**PCBP1 (Poly(rC) binding protein 1) in Macaca fascicularis**

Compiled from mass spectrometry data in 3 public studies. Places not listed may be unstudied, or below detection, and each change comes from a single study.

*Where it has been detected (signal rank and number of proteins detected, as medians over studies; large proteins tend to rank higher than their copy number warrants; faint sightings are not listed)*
spinal cord — no. 440 of 5200 (1 study)
cerebral cortex — no. 510 of 5300 (1 study)
sperm — no. 860 of 1500 (1 study)

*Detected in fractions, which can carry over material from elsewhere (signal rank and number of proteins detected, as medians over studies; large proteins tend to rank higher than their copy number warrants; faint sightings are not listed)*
cerebral cortex, synaptosomes — no. 160 of 7900 (1 study)